# XP_005673553.1, peroxiredoxin-4 isoform X2, Sus scrofa

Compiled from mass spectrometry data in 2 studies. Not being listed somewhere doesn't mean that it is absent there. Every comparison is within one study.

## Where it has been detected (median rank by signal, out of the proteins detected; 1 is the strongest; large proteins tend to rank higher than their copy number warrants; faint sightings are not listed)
  skeletal muscle (thigh) — rank 630 of 1700 (1 study)
  skeletal muscle (upper arm) — rank 610 of 1600 (1 study)
  biceps femoris muscle — rank 460 of 910 (1 study)
  triceps brachii muscle — rank 540 of 950 (1 study)
  skeletal muscle — rank 810 of 1800 (2 studies, 750 to 870)
  heart — rank 1100 of 1700 (1 study)